**CTD nuclear envelope phosphatase 1 (CTDNEP1) in Sus scrofa**

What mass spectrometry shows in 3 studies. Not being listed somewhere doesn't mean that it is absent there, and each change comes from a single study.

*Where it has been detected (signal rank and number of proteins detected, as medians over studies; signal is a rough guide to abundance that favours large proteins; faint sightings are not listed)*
• pancreas: no. 3100 of 6900 (1 study)
• longissimus dorsi muscle: no. 2700 of 5100 (1 study)
• lung: no. 3400 of 6100 (1 study)

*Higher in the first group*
• longissimus dorsi muscle of large-body Lijiang pigs | 6 months vs 0 months old, large-body Lijiang pigs | 2.6-fold (n=3)
• longissimus dorsi muscle of small-body Lijiang pigs | 6 months vs 0 months old, small-body Lijiang pigs | 1.9-fold (n=3)